**Phosphatidylcholines, phosphatidylethanolamines and lysophospholipids in healthy human plasma**

Plasma from healthy adults attending routine health examinations was analysed by targeted LC-MS/MS covering diacyl and ether-linked phosphatidylcholines (PC) and phosphatidylethanolamines (PE), their lyso forms, and platelet-activating factor (PAF) species. These adults served as controls in a study of blood lipid markers for pancreatic cancer. In plasma, phospholipids are carried mainly on lipoproteins.

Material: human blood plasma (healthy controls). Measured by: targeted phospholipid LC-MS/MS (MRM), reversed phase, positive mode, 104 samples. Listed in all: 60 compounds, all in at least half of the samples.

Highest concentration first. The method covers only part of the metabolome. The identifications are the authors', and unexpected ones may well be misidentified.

rank	compound	detected_in
1	PC 34:2	104/104
2	PC 36:2	104/104
3	PC 36:4	104/104
4	PC 34:1	104/104
5	PC 38:6	104/104
6	PC 38:4	104/104
7	PE P-18:0_20:4	104/104
8	PC 40:6	104/104
9	PC 36:1	104/104
10	LPC 18:2	104/104
11	PC 32:0	104/104
12	LPC 18:0	104/104
13	PC 32:1	104/104
14	LPC 18:1	104/104
15	PE P-18:0_22:6	104/104
16	PE 18:0_20:4	104/104
17	PE 16:0_22:6	104/104
18	LPC 22:6	104/104
19	PE P-18:0_18:2	102/104
20	PC 32:2	104/104
21	PE 18:0_22:6	104/104
22	PC 34:0	104/104
23	PC 30:0	104/104
24	PC 33:1	104/104
25	PC P-38:4	104/104
26	PE 18:0_18:2	104/104
27	LPC 20:3	104/104
28	LPE 18:0	104/104
29	PE P-16:0_20:4	101/104
30	PC P-40:6	104/104
31	LPE 16:0	104/104
32	LPAF 16:0	104/104
33	PE 16:0_20:4	104/104
34	LPC O-16:1	104/104
35	PE 18:0_18:1	104/104
36	PE 16:0_18:1	104/104
37	LPE O-18:0	104/104
38	PE P-18:0_18:1	104/104
39	PC 36:0	104/104
40	LPC 18:3	103/104
41	PE 16:0_18:2	104/104
42	LPC 20:2	103/104
43	LPAF 18:1	104/104
44	LPE 18:1	104/104
45	PC 28:0	104/104
46	LPAF 18:0	104/104
47	PE 18:1	104/104
48	PC P-36:1	104/104
49	LPC O-18:1	104/104
50	PAF C-18:1	104/104
51	PE 20:4	104/104
52	PAF C-18	104/104
53	PE 17:0	104/104
54	PE 16:0	104/104
55	PE 15:0_18:1	104/104
56	PE 16:1	103/104
57	PE 22:6	104/104
58	LPE 17:1	103/104
59	PE 15:0	101/104
60	LPE 14:0	101/104

Diacyl PCs carrying linoleate, oleate or arachidonate chains (PC 34:2, 36:2, 36:4, 34:1) dominate, as expected for lipoprotein surfaces. Among PE species, the plasmalogen PE P-18:0_20:4 ranks highest, above any diacyl PE. Among the lyso species measured, lysophosphatidylcholines with 18-carbon chains are the most abundant.